## Ixodes ricinus A0A0K8RMB6, Putative prefoldin subunit 1

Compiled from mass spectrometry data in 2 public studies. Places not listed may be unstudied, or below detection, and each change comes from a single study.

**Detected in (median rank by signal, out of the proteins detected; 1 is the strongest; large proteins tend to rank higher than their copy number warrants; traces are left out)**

midgut	no. 490 of 820 (1 study)

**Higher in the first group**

6 days after detachment vs unfed [midgut of adult female Ixodes ricinus ticks]: 1.6-fold (n=3)

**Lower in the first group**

fully fed vs unfed [midgut of Ixodes ricinus nymphs]: quantified only in unfed (n=3)